# MFN1 Mitofusin-1 in Homo sapiens (entries 1 to 229 of 458)

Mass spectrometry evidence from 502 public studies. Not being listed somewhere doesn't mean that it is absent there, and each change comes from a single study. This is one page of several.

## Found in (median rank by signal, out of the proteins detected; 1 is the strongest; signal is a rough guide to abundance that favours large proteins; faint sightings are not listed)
medulla oblongata; #210 of 2900 (1 study)
fibroblasts (Homo sapiens with Human betaherpesvirus 5); #1100 of 6900 (1 study)
OCI-Ly1 cells; #1200 of 7900 (1 study)
proximal tubular epithelial cells; #1100 of 6400 (1 study)
OV231 cells; #1200 of 7200 (1 study)
high-grade glioma; #690 of 2300 (1 study)
HEK293A cells; #970 of 4400 (1 study)
lung microvascular endothelial cells; #1100 of 4600 (1 study)
fibroblasts (Homo sapiens with Murine respirovirus); #1500 of 7300 (1 study)
2-cell embryo; #1400 of 6100 (1 study)
SK-BR-3 cells; #1400 of 5600 (1 study)
alveolar type 2 epithelial cells; #980 of 2600 (1 study)
ovarian clear cell carcinoma cells; #1500 of 6100 (1 study)
Caco-2 cells; #1600 of 6800 (3 studies, 1400 to 3600)
HFFF-TERT fibroblasts (Homo sapiens with Human betaherpesvirus 5); #1700 of 7000 (2 studies, 990 to 2400)
glioma stem cells; #1700 of 7000 (3 studies, 1200 to 3900)
COR-L24 cells; #1900 of 8500 (1 study)
heart left ventricle; #1600 of 5500 (3 studies, 1500 to 1700)
BT-474 cells; #1900 of 7700 (2 studies, 820 to 3000)
right atrium; #1600 of 5200 (2 studies, 1300 to 1800)
Flp-In T-REx 293 cells; #2000 of 8300 (1 study)
MDA-MB-231-LM2 cells; #1700 of 5600 (1 study)
KYSE-270 cells; #2100 of 8300 (1 study)
left ventricle; #1700 of 5600 (4 studies, 1400 to 2200)
MNT-1 cells; #1800 of 5800 (2 studies, 1400 to 2100)
HPNE cells; #1700 of 4900 (1 study)
TT cells; #2100 of 8100 (1 study)
foreskin fibroblasts; #2000 of 7200 (1 study)
NIH:OVCAR-3 cells; #1700 of 4900 (1 study)
left atrium; #1800 of 5300 (1 study)
1321N1 cells; #2600 of 11000 (1 study)
bone marrow plasma cells; #1900 of 5900 (1 study)
mesangial cells; #2100 of 6800 (1 study)
A549 cells (Homo sapiens with Simian adenovirus Y25 with Severe acute respiratory syndrome coronavirus 2); #2000 of 6400 (1 study)
Huh7 cells (Homo sapiens with MERS coronavirus); #2100 of 6900 (1 study)
HCCLM3 cells; #2000 of 5800 (1 study)
fibroblasts; #2200 of 7300 (3 studies, 1500 to 3200)
Hs 578T cells; #2000 of 5800 (1 study)
soleus muscle; #1800 of 4700 (2 studies, 1500 to 2100)
iPSC-derived endothelial cells; #2200 of 6700 (1 study)
germinal vesicle oocytes; #2100 of 6000 (1 study)
D283 Med cells; #2600 of 9600 (1 study)
PEO1 cells; #2100 of 6300 (1 study)
BT-20 cells; #2400 of 8100 (1 study)
KURAMOCHI cells; #1900 of 5100 (1 study)
Ewing sarcoma xenograft tumors (Homo sapiens with Mus musculus); #2000 of 5600 (1 study)
iPSC-derived cardioids; #1800 of 4600 (1 study)
HPAF-II cells; #1900 of 4900 (1 study)
OVSAHO cells; #1900 of 5000 (1 study)
oocytes; #1200 of 1900 (1 study)
OVCAR-3 cells; #2500 of 8700 (2 studies, 1600 to 3400)
valve interstitial cells; #2400 of 7600 (1 study)
NB1 cells; #2500 of 8300 (2 studies, 1400 to 3600)
A673 cells; #2100 of 5900 (2 studies, 1800 to 2400)
embryoid bodies; #2400 of 7200 (1 study)
JHOC-5 cells; #2300 of 6900 (2 studies, 1700 to 3000)
parietal cortex; #1700 of 3700 (1 study)
A549-hACE2 cells; #2300 of 6700 (1 study)
low-grade serous ovarian cancer cells; #1700 of 3400 (1 study)
1BR3-hTERT cells; #2500 of 7400 (1 study)
head and neck squamous cell carcinoma tumor; #2700 of 9200 (1 study)
N/TERT-1 keratinocytes; #2400 of 6900 (1 study)
SU.86.86 cells; #2500 of 7900 (1 study)
HaCaT cells (Homo sapiens with Human alphaherpesvirus 1); #2200 of 5800 (1 study)
CaOV3 cells; #2000 of 5000 (1 study)
right atrial appendage; #1800 of 3900 (1 study)
dermal fibroblasts; #2300 of 6200 (4 studies, 790 to 3400)
A549-hACE2 cells (Homo sapiens with Severe acute respiratory syndrome coronavirus 2); #2400 of 6700 (1 study)
SK-MEL-28 cells; #3100 of 11000 (1 study)
GSC456 glioblastoma stem cells; #2600 of 7000 (1 study)
fibroblasts (Homo sapiens with human cytomegalovirus); #2500 of 6600 (1 study)
BE(2)-C cells; #2600 of 7400 (1 study)
ES-2 cells; #2100 of 4800 (1 study)
LM2 cells; #2600 of 7400 (1 study)
KBM-7 cells; #2700 of 7500 (1 study)
glioblastoma stem cells; #1800 of 3400 (1 study)
right ventricle myocardium; #1600 of 2600 (1 study)
Mast97 cells; #2900 of 8700 (1 study)
BT40 cells; #2100 of 4600 (1 study)
MCF7 and T47D cells; #2700 of 7400 (1 study)
451Lu cells; #2000 of 4000 (1 study)
synovial membrane; #2600 of 7000 (1 study)
iPSC-derived neurons; #2800 of 8100 (3 studies, 2600 to 3900)
prefrontal cortex; #2900 of 8500 (1 study)
bladder cancer cell lines; #2200 of 4900 (1 study)
organotypic epidermis; #2600 of 6700 (1 study)
A-498 cells; #2800 of 7400 (1 study)
kidney tubular epithelial cells; #3100 of 9200 (1 study)
iPSC-derived neuronal cells; #2800 of 7600 (1 study)
TEX cells; #2600 of 6800 (1 study)
left ventricle myocardium; #1700 of 2700 (1 study)
OV81.2 cells; #2700 of 7200 (1 study)
prostate tumor orthograft (Homo sapiens with Mus musculus); #1800 of 3000 (1 study)
bile duct; #2200 of 4600 (1 study)
SH-SY5Y cells; #2800 of 7500 (12 studies, middle half 2300 to 3900)
Ramos cells; #2700 of 6700 (2 studies, 1900 to 3500)
Panc-1 cells; #2700 of 6800 (4 studies, 1700 to 4700)
LNCaP AI cells; #2700 of 6700 (1 study)
HT-1080 cells; #3100 of 8500 (2 studies, 2900 to 3200)
Huh7 cells; #2900 of 7500 (8 studies, middle half 2300 to 3300)
frontal cortex; #2000 of 3700 (1 study)
hTERT RPE-1 cells; #2800 of 7100 (3 studies, 2700 to 4600)
cultured breast cell line; #2800 of 6900 (1 study)
pericytes; #2700 of 6500 (1 study)
MAST109 cells; #3200 of 8700 (1 study)
kidney tubulointerstitium; #2800 of 6800 (1 study)
induced pluripotent stem cells; #3000 of 7700 (14 studies, middle half 2200 to 3400)
cultured cancer cells; #3100 of 8300 (1 study)
heart; #2300 of 4300 (2 studies, 1900 to 2600)
iPSC-derived astrocytes; #2800 of 6800 (3 studies, 1100 to 4500)
gingival fibroblasts (Homo sapiens with Human alphaherpesvirus 1); #2500 of 5200 (1 study)
U-87 MG cells; #3100 of 7900 (2 studies, 1900 to 4300)
A549-ACE2 cells; #2800 of 6300 (1 study)
brain; #2500 of 5100 (2 studies, 2000 to 2900)
RKO cells; #2900 of 7000 (5 studies, 1600 to 4500)
placenta barrier model; #2900 of 7000 (1 study)
Merkel cell carcinoma xenograft tumor (Homo sapiens with Mus musculus); #3600 of 11000 (1 study)
induced hepatocytes; #2700 of 5900 (1 study)
RC-K8 cells; #3100 of 7800 (1 study)
SW1990 cells; #2900 of 7000 (1 study)
cancer-associated fibroblasts; #2800 of 6400 (1 study)
Capan-2 cells; #2500 of 4900 (1 study)
MEL202 R625G-DEG cells; #3100 of 7900 (1 study)
KCNR cells; #3300 of 8700 (1 study)
H441 cells; #3100 of 7700 (2 studies, 2700 to 3500)
embryonic stem cells; #3000 of 7200 (5 studies, 1800 to 5000)
ovarian tumor; #3000 of 7300 (3 studies, 2400 to 4000)
brain microvascular endothelial cells; #2900 of 6500 (2 studies, 2500 to 3200)
astrocytes (Homo sapiens with Human immunodeficiency virus 1 with Severe acute respiratory syndrome coronavirus 2); #2700 of 5600 (1 study)
astrocytes; #2700 of 5600 (1 study)
pancreatic islets; #2700 of 5800 (2 studies, 2500 to 2900)
kidney cortex; #2800 of 6200 (1 study)
SK-N-BE(2) cells; #2900 of 6600 (2 studies, 2900 to 3000)
myocardium; #2800 of 6000 (1 study)
colorectal adenoma; #2900 of 6300 (2 studies, 2700 to 3100)
HaCaT cells; #3400 of 8400 (3 studies, 2000 to 4100)
iPS cells; #3100 of 7100 (2 studies, 2800 to 3400)
HUVEC; #3400 of 8500 (3 studies, 1700 to 5300)
22Rv1 cells; #2800 of 6000 (5 studies, 1400 to 4000)
ARPE-19 cells; #3400 of 8300 (1 study)
NCI-H2030 cells; #2800 of 5600 (2 studies, 2100 to 3500)
SW1463 cells; #3400 of 8600 (1 study)
NALM-6 cells; #3400 of 8100 (1 study)
SK-OV-3 cells; #2600 of 4900 (2 studies, 2500 to 2700)
astrocytes (Homo sapiens with Severe acute respiratory syndrome coronavirus 2); #2800 of 5600 (1 study)
MIA PaCa-2 cells; #2900 of 6100 (7 studies, 1500 to 3800)
SCaBER cells; #2800 of 5400 (1 study)
MRC-5 cells; #2600 of 4700 (2 studies, 1900 to 3300)
pericytes (Homo sapiens with Human immunodeficiency virus 1 with Severe acute respiratory syndrome coronavirus 2); #3100 of 6500 (1 study)
renal proximal tubular epithelial cells; #3300 of 7500 (1 study)
A549-ACE2 cells (Homo sapiens with Severe acute respiratory syndrome coronavirus 2); #3000 of 6300 (1 study)
SW480 cells; #3400 of 7900 (5 studies, 2700 to 4400)
cholangiocytes; #3300 of 7500 (1 study)
HFFF-TERT fibroblasts (Homo sapiens with human cytomegalovirus); #2900 of 5800 (1 study)
blastocyst; #2900 of 5800 (1 study)
renal proximal tubular epithelial cells (Homo sapiens with BK polyomavirus); #3300 of 7500 (1 study)
U2OS cells; #3100 of 6600 (13 studies, middle half 2700 to 3400)
pericytes (Homo sapiens with Severe acute respiratory syndrome coronavirus 2); #3100 of 6500 (1 study)
BJ-5ta cells; #3100 of 6400 (1 study)
Huh7 cells (Homo sapiens with Severe acute respiratory syndrome coronavirus 2); #3400 of 7600 (1 study)
cerebellum; #2400 of 3900 (1 study)
keratinocytes; #2500 of 4300 (1 study)
nasal mucosa; #2400 of 4000 (1 study)
DKFZ-BT66 cells; #2900 of 5700 (1 study)
AML cells; #3000 of 6000 (1 study)
iPSC-derived cardiomyocytes; #3100 of 6500 (3 studies, 2300 to 4100)
T47D cells; #2900 of 5700 (4 studies, 800 to 4000)
skeletal muscle fibers; #2200 of 3200 (1 study)
MDA-MB-468 cells; #3500 of 8200 (2 studies, 2000 to 5100)
HFFF-TERT fibroblasts; #3200 of 6900 (2 studies, 3100 to 3400)
AsPC-1 cells; #3200 of 6700 (1 study)
SaOS-2 cells; #3300 of 7000 (1 study)
temporal lobe; #2400 of 3800 (1 study)
occipital cortex; #2400 of 3800 (1 study)
SNU-C5 cells (Homo sapiens with Escherichia coli); #3800 of 9100 (1 study)
MCF-7 cells; #3300 of 7000 (14 studies, middle half 2600 to 4400)
SK-N-BE(2) cells (Homo sapiens with Human alphaherpesvirus 3); #3000 of 5600 (1 study)
retinal pigment epithelium; #3400 of 7100 (1 study)
endometrium; #2500 of 4000 (1 study)
prostate cancer organoids; #3400 of 7100 (1 study)
interventricular septum; #3000 of 5400 (1 study)
Calu-3 cells (Homo sapiens with Severe acute respiratory syndrome coronavirus 2); #3500 of 7400 (3 studies, 2400 to 4100)
pancreatic neuroendocrine neoplasm; #3400 of 7000 (1 study)
colorectal tumor; #3600 of 8000 (2 studies, 2200 to 5000)
NCI-H1975 cells; #3600 of 7900 (1 study)
CD4+ T cells; #3600 of 7700 (2 studies, 2100 to 5100)
HFFF-TERT fibroblasts (Homo sapiens with Vaccinia virus); #3400 of 6900 (2 studies)
A549 cells (Homo sapiens with Influenza A virus); #3800 of 8800 (2 studies, 2300 to 5400)
MFM223 and MDA-MB-231 cells; #3400 of 6900 (1 study)
urothelial cells (Homo sapiens with BK polyomavirus); #3500 of 7500 (1 study)
HEK293T cells; #3500 of 7200 (18 studies, middle half 3200 to 3800)
H1299 cells; #3500 of 7500 (2 studies, 3200 to 3900)
iPSC-derived cardiac cells; #3400 of 6800 (1 study)
MM.1S cells; #3400 of 6900 (4 studies, 2800 to 4000)
IGROV1 cells; #3000 of 5200 (1 study)
induced neurons; #3600 of 7600 (3 studies, 3300 to 4000)
LS180 cells; #4300 of 11000 (1 study)
LS1034 cells; #3700 of 7900 (1 study)
SK-MEL-239 cells; #2900 of 4700 (1 study)
Jurkat cells; #3600 of 7500 (8 studies, middle half 3100 to 4200)
DU145 cells; #3200 of 6000 (1 study)
anterior lens capsule; #3100 of 5500 (1 study)
medulloblastoma; #3700 of 7700 (2 studies, 3300 to 4000)
liver spheroids; #3200 of 5900 (1 study)
DKFZ-BT40 cells; #3200 of 5600 (1 study)
HepG2 cells; #3600 of 7200 (15 studies, middle half 2800 to 3900)
melanoma; #3600 of 7300 (1 study)
HFF-1 cells (Homo sapiens with Human betaherpesvirus 5); #3000 of 5100 (1 study)
iPSC-derived neural cells; #3800 of 8300 (1 study)
MRC-5 cells (Homo sapiens with Simian adenovirus Y25 with Severe acute respiratory syndrome coronavirus 2); #3200 of 5900 (1 study)
SNU-C5 cells; #3800 of 8000 (1 study)
granulosa cells; #3000 of 5200 (2 studies, 2500 to 3600)
T-REx-293 cells; #4000 of 8900 (1 study)
liver; #3200 of 5600 (7 studies, 2300 to 3900)
Calu-3 cells; #3700 of 7400 (2 studies, 3100 to 4200)
Caco-2 cells (Homo sapiens with Severe acute respiratory syndrome coronavirus 2); #3700 of 7400 (1 study)
NCI-H929 cells; #3900 of 8500 (1 study)
primary hepatocytes; #3100 of 5400 (2 studies, 2900 to 3400)
NCI-H660 cells; #4100 of 9500 (1 study)
iPSC-derived microglia; #3400 of 6500 (1 study)
colon goblet cells; #3500 of 6800 (1 study)
293T cells; #3700 of 7600 (1 study)
exocrine pancreas; #3500 of 6700 (1 study)
HEK293 cells; #3600 of 7200 (21 studies, middle half 3000 to 4100)
SNU-387 cells; #3400 of 6300 (2 studies, 2700 to 4200)
A431 cells; #3800 of 8000 (2 studies, 2800 to 4900)
hepatic stellate cells; #3500 of 6400 (1 study)
NCI-H292 cells; #3300 of 6000 (1 study)
prostate cancer cells; #4200 of 9600 (1 study)